RRS1 (Ribosome biogenesis regulatory protein) in Chlorocebus sabaeus [A0A0D9SB50]

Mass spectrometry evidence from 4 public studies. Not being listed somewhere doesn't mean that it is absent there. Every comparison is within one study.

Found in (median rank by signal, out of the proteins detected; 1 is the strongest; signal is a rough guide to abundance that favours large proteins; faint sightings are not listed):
- COS-7 cells [no. 790 of 7900 (1 study)]
- Vero E6 cells (Chlorocebus sabaeus with Severe acute respiratory syndrome coronavirus 2) [no. 1100 of 4400 (3 studies, 410 to 2900)]
- Vero E6 cells [no. 2000 of 5100 (2 studies, 720 to 3300)]